## SLC25A4, ADP/ATP translocase, Felis catus [A0A2I2URL1]

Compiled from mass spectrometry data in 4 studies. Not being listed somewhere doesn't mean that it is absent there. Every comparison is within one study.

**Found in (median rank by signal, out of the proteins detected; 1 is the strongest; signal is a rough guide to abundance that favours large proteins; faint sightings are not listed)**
• heart — rank 10 of 530 (1 study)
• oocytes — rank 48 of 3200 (1 study)
• skeletal muscle — rank 47 of 2100 (1 study)
• renal medulla — rank 74 of 2400 (1 study)
• renal cortex — rank 120 of 2600 (1 study)
• adipose tissue — rank 160 of 350 (1 study)
• connective tissue — rank 510 of 1800 (1 study)